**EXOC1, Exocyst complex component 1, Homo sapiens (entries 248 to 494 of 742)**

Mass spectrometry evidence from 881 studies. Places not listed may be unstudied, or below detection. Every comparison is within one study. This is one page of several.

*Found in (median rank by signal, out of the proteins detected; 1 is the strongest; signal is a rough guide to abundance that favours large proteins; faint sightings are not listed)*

- PC-3 cells | rank 2400 of 6600 (8 studies, middle half 2100 to 2600)
- K562 cells | rank 2500 of 6900 (18 studies, middle half 1900 to 3000)
- pancreatic duct-like organoids | rank 2100 of 5200 (2 studies, 1600 to 2700)
- adrenal gland | rank 2400 of 6300 (3 studies, 2400 to 3700)
- A431 cells | rank 2700 of 8000 (2 studies, 2400 to 3000)
- midbrain organoids | rank 2400 of 6300 (1 study)
- SGBS preadipocytes | rank 1500 of 2600 (1 study)
- stem cell-derived cerebral organoids | rank 2200 of 5600 (1 study)
- iPSC-derived neurons | rank 2500 of 6800 (6 studies, 2000 to 3100)
- granulosa cells | rank 2200 of 5200 (2 studies, 1800 to 2600)
- iPSC-derived cardiac cells | rank 2500 of 6800 (1 study)
- pancreatic cancer cells | rank 2500 of 7000 (2 studies, 2300 to 2700)
- coronary artery smooth muscle cells | rank 1900 of 3800 (1 study)
- UPMD2 cells | rank 1700 of 3200 (1 study)
- Panc-1 cells | rank 2500 of 6600 (5 studies, 1300 to 3500)
- Kasumi-1 cells | rank 2000 of 4500 (3 studies, 1700 to 2300)
- Ramos cells | rank 2500 of 6700 (2 studies, 2100 to 2900)
- dermal fibroblasts | rank 2300 of 5800 (7 studies, 1800 to 3000)
- left ventricle | rank 2300 of 5600 (4 studies, 1500 to 3000)
- brain microvascular endothelial cells | rank 2100 of 4900 (5 studies, 1900 to 2800)
- astrocytes (Homo sapiens with Severe acute respiratory syndrome coronavirus 2) | rank 2300 of 5600 (1 study)
- HT-29 cells | rank 2900 of 9100 (3 studies, 1200 to 3400)
- OV81.2 cells | rank 2600 of 7200 (1 study)
- SK-MEL-2 cells | rank 2700 of 8000 (1 study)
- peripheral blood mononuclear cells | rank 2400 of 6100 (4 studies, 2200 to 3600)
- NCI-H1975 cells | rank 2300 of 5500 (2 studies, 1800 to 2700)
- iPSC-derived midbrain progenitor cells | rank 2500 of 6700 (1 study)
- fibroblasts | rank 2500 of 6800 (5 studies, 1600 to 3100)
- cardiac endothelial cells | rank 2800 of 8400 (1 study)
- lung tumor | rank 2300 of 5700 (4 studies, 1800 to 3900)
- neural progenitor cells | rank 2500 of 6500 (4 studies, 1400 to 2900)
- blood neutrophils | rank 1900 of 3800 (5 studies, 580 to 2300)
- UPMM2 cells | rank 1700 of 3000 (1 study)
- lung | rank 2300 of 5300 (6 studies, 1600 to 3200)
- gastric cancer cell lines | rank 2700 of 7500 (1 study)
- fibroblasts (Homo sapiens with Human betaherpesvirus 5) | rank 2600 of 6900 (1 study)
- pancreatic neuroendocrine neoplasm | rank 2600 of 7000 (1 study)
- kidney tubulointerstitium | rank 2600 of 6800 (1 study)
- kidney cortex | rank 2500 of 6200 (1 study)
- blood outgrowth endothelial cells | rank 2900 of 8300 (1 study)
- A375R cells | rank 2400 of 5600 (1 study)
- HPAF-II cells | rank 2200 of 4900 (1 study)
- H460 cells | rank 2500 of 6500 (1 study)
- SU.86.86 cells | rank 2800 of 7900 (1 study)
- microglia | rank 2700 of 7200 (1 study)
- entorhinal cortex | rank 2200 of 4800 (1 study)
- telencephalic organoids | rank 2400 of 5900 (1 study)
- DKFZ-BT40 cells | rank 2400 of 5600 (1 study)
- BT40 cells | rank 2200 of 4600 (1 study)
- SW480 cells | rank 2700 of 7400 (6 studies, 2300 to 4000)
- perirhinal cortex | rank 2200 of 4900 (1 study)
- HFF-1 cells | rank 2200 of 4700 (4 studies, 1900 to 2600)
- urinary bladder | rank 2200 of 4600 (1 study)
- intrahepatic cholangiocarcinoma cell lines | rank 1600 of 2700 (1 study)
- SK-MEL-147 cells | rank 2800 of 8000 (1 study)
- 293T cells (Homo sapiens with Severe acute respiratory syndrome coronavirus 2) | rank 2800 of 7600 (1 study)
- Flp-In T-REx 293 cells | rank 2900 of 8300 (1 study)
- colon goblet cells | rank 2600 of 6800 (1 study)
- Jurkat cells | rank 2600 of 6700 (12 studies, middle half 2000 to 3000)
- N/TERT-1 keratinocytes | rank 2700 of 6900 (1 study)
- 293T cells | rank 2800 of 7600 (1 study)
- colon organoids | rank 2800 of 7500 (1 study)
- ReN-derived astrocytes | rank 1500 of 2300 (1 study)
- differentiated neurons | rank 1800 of 3200 (1 study)
- colon | rank 2100 of 4400 (4 studies, 1200 to 2900)
- HFF-1 cells (Homo sapiens with Human betaherpesvirus 5) | rank 2300 of 5100 (1 study)
- KM12SM cells | rank 2600 of 6700 (1 study)
- neuroepithelial stem cells | rank 1800 of 3200 (1 study)
- platelets | rank 1900 of 3500 (4 studies, 1500 to 2400)
- neutrophils | rank 1700 of 2900 (5 studies, 690 to 2500)
- liver endothelial cells | rank 3000 of 8400 (1 study)
- CHLA-266 cells | rank 1700 of 2700 (1 study)
- ERα-CALUX cells | rank 2200 of 4700 (1 study)
- KM12C cells | rank 2700 of 6800 (1 study)
- PSN1 cells | rank 3100 of 8900 (1 study)
- HEK293T cells | rank 2500 of 6000 (32 studies, middle half 2100 to 3500)
- breast tumor | rank 2200 of 4700 (4 studies, 1800 to 3000)
- Ishikawa cells | rank 2400 of 5400 (2 studies, 2000 to 2800)
- blood | rank 1900 of 3400 (1 study)
- SNU-423 cells | rank 2600 of 6600 (1 study)
- vertebra bone marrow | rank 2400 of 5400 (1 study)
- bone marrow mesenchymal stromal cells | rank 2300 of 4800 (2 studies, 1900 to 2600)
- MOLT-4 cells | rank 2400 of 5600 (2 studies, 2200 to 2700)
- bone marrow stromal stem cells | rank 2000 of 3700 (1 study)
- MM6 cells | rank 2500 of 5900 (1 study)
- HT-1080 cells | rank 2700 of 6600 (4 studies, 1700 to 2900)
- coronary artery endothelial cells | rank 2100 of 3900 (4 studies, 1400 to 2100)
- iPSC-derived cortical neurons | rank 2400 of 5500 (2 studies, 1400 to 3500)
- A549 cells (Homo sapiens with Severe acute respiratory syndrome coronavirus 2) | rank 2600 of 6000 (2 studies, 2500 to 2600)
- tear fluid | rank 1900 of 3200 (2 studies, 1500 to 2200)
- HFF-1 cells (Homo sapiens with Monkeypox virus) | rank 1800 of 3000 (1 study)
- hepatic stellate cells | rank 2700 of 6400 (1 study)
- OVCAR-3 cells | rank 3100 of 8700 (2 studies, 3000 to 3200)
- cholangiocytes | rank 2900 of 7500 (1 study)
- NCI-H2030 cells | rank 2700 of 6500 (2 studies, 2400 to 3000)
- skin fibroblasts | rank 2200 of 4300 (8 studies, middle half 1800 to 2500)
- pelvis bone marrow | rank 2500 of 5500 (1 study)
- T-REx-293 cells | rank 2800 of 7100 (2 studies, 2700 to 2900)
- A549 cells | rank 2900 of 7300 (17 studies, middle half 2000 to 3300)
- U937 cells | rank 2600 of 5800 (5 studies, 1300 to 3500)
- middle temporal gyrus | rank 1900 of 3200 (1 study)
- podocytes | rank 1700 of 2400 (1 study)
- NBL-S cells | rank 2100 of 3900 (1 study)
- THP-1 cells | rank 2600 of 5900 (12 studies, middle half 2400 to 3300)
- iPSC-derived midbrain dopaminergic neurons | rank 2800 of 6800 (2 studies, 2500 to 3100)
- astrocytes (Homo sapiens with Human immunodeficiency virus 1 with Severe acute respiratory syndrome coronavirus 2) | rank 2500 of 5600 (1 study)
- SUM159PT cells | rank 2500 of 5600 (5 studies, 1000 to 3400)
- internal thoracic artery endothelial cells | rank 1900 of 3000 (1 study)
- cerebellum | rank 2000 of 3500 (4 studies, 1800 to 2500)
- stem cell-derived cardiomyocyte aggregates | rank 2100 of 4000 (1 study)
- lung endothelial cells | rank 3100 of 8500 (1 study)
- circulating osteoprogenitor cells | rank 1800 of 2900 (1 study)
- meibomian gland carcinoma cells | rank 2100 of 3800 (1 study)
- bladder cancer cell lines | rank 2400 of 4900 (1 study)
- neural stem cells | rank 3100 of 8400 (2 studies, 3100 to 3200)
- brain | rank 2400 of 4900 (4 studies, 1800 to 2500)
- Hep3B2.1-7 cells | rank 2800 of 6600 (1 study)
- cardiac microtissues | rank 1800 of 2800 (1 study)
- urothelial tumor cells | rank 2100 of 3700 (1 study)
- cerebral organoids | rank 2800 of 6500 (6 studies, 1200 to 4200)
- ABC-1 cells | rank 2000 of 3300 (1 study)
- HEK293 Flp-In cells | rank 3200 of 8400 (1 study)
- AML cells | rank 2600 of 5800 (4 studies, 1900 to 4500)
- NLF cells | rank 2100 of 3600 (1 study)
- LPS141 cells | rank 3100 of 8200 (1 study)
- Huh7 cells (Homo sapiens with Severe acute respiratory syndrome coronavirus 2) | rank 3000 of 7600 (1 study)
- ME-1 cells | rank 2600 of 5800 (1 study)
- kidney endothelial cells | rank 3200 of 8500 (1 study)
- Caco-2 cells (Homo sapiens with Severe acute respiratory syndrome coronavirus 2) | rank 2500 of 5200 (3 studies, 1900 to 3300)
- MD55A3 cells | rank 3000 of 7700 (1 study)
- SK-N-SH cells (Homo sapiens with Severe acute respiratory syndrome coronavirus 2) | rank 2400 of 4600 (1 study)
- umbilical vein endothelial cells | rank 2600 of 5600 (4 studies, 2000 to 3100)
- brain endothelial cells | rank 3200 of 8500 (1 study)
- epidermis of skin equivalent | rank 2100 of 3700 (1 study)
- BLM cells | rank 3100 of 7700 (1 study)
- NCI-H838 cells | rank 2000 of 3100 (1 study)
- A549-ACE2 cells (Homo sapiens with Severe acute respiratory syndrome coronavirus 2) | rank 2600 of 5700 (3 studies, 1800 to 3800)
- patient-derived tumoroids | rank 2800 of 6600 (1 study)
- T cells | rank 2400 of 4800 (4 studies, 1700 to 2800)
- substantia nigra | rank 2500 of 5000 (2 studies, 2300 to 2600)
- sensorimotor cortex | rank 2000 of 3200 (1 study)
- tumor pericytes | rank 2600 of 5600 (1 study)
- SEM cells | rank 3200 of 8100 (1 study)
- anterior lens capsule | rank 2600 of 5500 (1 study)
- HEK293 cells | rank 3000 of 7100 (32 studies, middle half 2200 to 3500)
- THP-1 macrophages | rank 2600 of 5500 (4 studies, 1400 to 3700)
- subcutaneous adipose tissue | rank 2400 of 4800 (2 studies, 1600 to 3200)
- pancreas | rank 2800 of 6300 (2 studies, 2500 to 3100)
- MelJuSo cells | rank 2900 of 6700 (1 study)
- pheochromocytoma cells | rank 2100 of 3600 (1 study)
- HUVEC | rank 2900 of 6500 (5 studies, 1400 to 3200)
- memory T cells | rank 2600 of 5500 (1 study)
- Merkel cell carcinoma xenograft tumor (Homo sapiens with Mus musculus) | rank 3700 of 11000 (1 study)
- trophoblast stem cells | rank 2600 of 5200 (2 studies, 2100 to 3000)
- DAOY cells | rank 2800 of 5900 (2 studies, 2600 to 2900)
- heart | rank 2400 of 4300 (2 studies, 2100 to 2600)
- kidney | rank 2600 of 5400 (2 studies, 2300 to 3000)
- 22Rv1 cells | rank 2800 of 6000 (5 studies, 1400 to 3800)
- articular chondrocytes | rank 3100 of 7200 (1 study)
- EA.hy926 cells | rank 3200 of 7900 (2 studies, 2900 to 3500)
- peripheral blood leukemia cells | rank 2700 of 5600 (3 studies, 2500 to 2800)
- Huh7 cells | rank 3100 of 7500 (8 studies, middle half 2600 to 4400)
- cytotrophoblast progenitor cells | rank 1900 of 2900 (1 study)
- MIA PaCa-2 cells | rank 2800 of 6100 (5 studies, 2000 to 3500)
- lung adenocarcinoma cells | rank 3100 of 7100 (2 studies)
- cardiac organoids | rank 2600 of 5200 (2 studies, 2400 to 2800)
- bone marrow mesenchymal progenitor cells | rank 2100 of 3500 (1 study)
- Mono-Mac-6 cells | rank 2800 of 6000 (1 study)
- RPTEC/TERT1 cells | rank 2300 of 4000 (1 study)
- A549-ACE2 cells | rank 2800 of 5700 (3 studies, 1800 to 3700)
- RERF-LC-KJ cells | rank 2100 of 3300 (1 study)
- pluripotent stem cell-derived neurons | rank 2300 of 4100 (1 study)
- induced pluripotent stem cells | rank 3200 of 7700 (14 studies, middle half 2500 to 3700)
- SK-N-BE(2) cells | rank 3000 of 6600 (2 studies, 2900 to 3100)
- Calu-3 cells (Homo sapiens with Severe acute respiratory syndrome coronavirus 2) | rank 3200 of 7400 (3 studies, 1800 to 3500)
- iPS cells | rank 3100 of 7100 (2 studies, 2300 to 4000)
- NB4 cells | rank 2600 of 4900 (2 studies, 2100 to 3000)
- MV4-11 cells | rank 3000 of 6700 (5 studies, 2600 to 3200)
- ovarian tumor | rank 3200 of 7300 (3 studies, 2300 to 3400)
- N/TERT keratinocytes | rank 2500 of 4700 (1 study)
- H226 cells | rank 2100 of 3100 (1 study)
- KGN cells | rank 2500 of 4600 (2 studies, 1600 to 3400)
- iPSC-derived endothelial cells | rank 3100 of 6700 (1 study)
- OE19 cells | rank 2100 of 3200 (1 study)
- cultured cancer cells | rank 3400 of 8300 (1 study)
- stratum corneum | rank 2200 of 3500 (1 study)
- myotubes | rank 2300 of 3700 (2 studies, 1400 to 3200)
- naive T cells | rank 2800 of 5400 (1 study)
- HCT116 cells | rank 3100 of 6700 (16 studies, middle half 2300 to 3800)
- H1299 cells | rank 3300 of 7500 (2 studies, 2600 to 4000)
- RCC4 cells | rank 3000 of 6300 (1 study)
- liver metastasis | rank 3200 of 7000 (1 study)
- SK-N-BE(2) cells (Homo sapiens with Human alphaherpesvirus 3) | rank 2800 of 5600 (1 study)
- HMy2.C1R cells | rank 3300 of 7700 (1 study)
- 92-1 cells | rank 2100 of 2900 (1 study)
- UM-UC-3 cells | rank 2700 of 5200 (1 study)
- MOLM-13 cells | rank 3300 of 7600 (2 studies, 3100 to 3500)
- MFM223 and MDA-MB-231 cells | rank 3200 of 6900 (1 study)
- dental pulp stem cells | rank 2500 of 4400 (1 study)
- EOL-1 cells | rank 2900 of 5900 (1 study)
- skin | rank 2600 of 4700 (5 studies, 2300 to 3100)
- temporal artery | rank 2500 of 4200 (1 study)
- high-grade glioma | rank 2600 of 4600 (1 study)
- exocrine pancreas | rank 2900 of 5800 (2 studies, 2700 to 3200)
- low-density neutrophils | rank 2200 of 3200 (1 study)
- intestinal organoid monolayers (Homo sapiens with microbial community) | rank 3100 of 6300 (1 study)
- soleus muscle | rank 2900 of 5800 (1 study)
- UT-7 cells | rank 3000 of 5900 (1 study)
- H9 embryonic stem cells | rank 2600 of 4600 (1 study)
- HK-2 cells | rank 2600 of 4600 (2 studies, 2100 to 3100)
- ovarian carcinoma | rank 2600 of 4400 (1 study)
- A375 cells | rank 3000 of 6000 (12 studies, middle half 2100 to 3500)
- ML-2 cells | rank 3000 of 5800 (1 study)
- SNU-387 cells | rank 3100 of 6300 (2 studies, 3000 to 3200)
- MCF10A cells | rank 3300 of 7200 (5 studies, 1500 to 3700)
- CD34+ bone marrow cells | rank 2500 of 4100 (1 study)
- PNT1A cells | rank 2800 of 5300 (1 study)
- HUVEC-CS cells | rank 3000 of 5900 (1 study)
- THP-1 cells (Homo sapiens with Semliki Forest virus) | rank 2700 of 4900 (1 study)
- HAP1 cells | rank 3300 of 7100 (10 studies, middle half 2700 to 3700)
- KG-1 cells | rank 3000 of 6000 (1 study)
- VCaP cells | rank 3300 of 7100 (1 study)
- MM.1S cells | rank 3100 of 6400 (6 studies, 1000 to 4200)
- Purkinje cells | rank 2300 of 3400 (1 study)
- HBEC3-KT cells | rank 2700 of 4600 (1 study)
- Caco-2 cells | rank 3200 of 6800 (3 studies, 1800 to 3500)
- endometrium | rank 2500 of 4000 (1 study)
- SET-2 cells | rank 3000 of 5900 (1 study)
- PLB-985 cells | rank 3000 of 5900 (1 study)
- KG-1a cells | rank 3000 of 6000 (1 study)
- LNCaP cells | rank 3200 of 6400 (4 studies, 2600 to 3700)
- SKM-1 cells | rank 3000 of 6000 (1 study)
- transplanted colon organoids | rank 2700 of 4700 (1 study)
- mobilized peripheral blood CD34+ cells | rank 3600 of 8300 (1 study)
- diffuse intrinsic pontine glioma cells | rank 2500 of 4100 (1 study)
- breast | rank 3200 of 6600 (2 studies, 2200 to 4200)
- olfactory mucosa | rank 2300 of 3300 (1 study)
- paraganglioma | rank 2400 of 3500 (1 study)
- SK-OV-3 cells | rank 2800 of 4800 (1 study)
- HK-2 cells (Homo sapiens with Severe acute respiratory syndrome coronavirus 2) | rank 2700 of 4300 (1 study)
- Huh1 cells | rank 3100 of 5900 (2 studies, 2300 to 3900)
- IMR-90 cells | rank 3500 of 7500 (1 study)
- hematopoietic stem cells | rank 2400 of 3500 (1 study)
- AML blasts | rank 3100 of 5800 (2 studies, 3000 to 3100)
- monocyte-derived mature dendritic cells (Homo sapiens with Human alphaherpesvirus 1) | rank 2500 of 3900 (1 study)
- peripheral blood AML blasts | rank 3000 of 5500 (1 study)
- PeTa cells | rank 2500 of 3700 (1 study)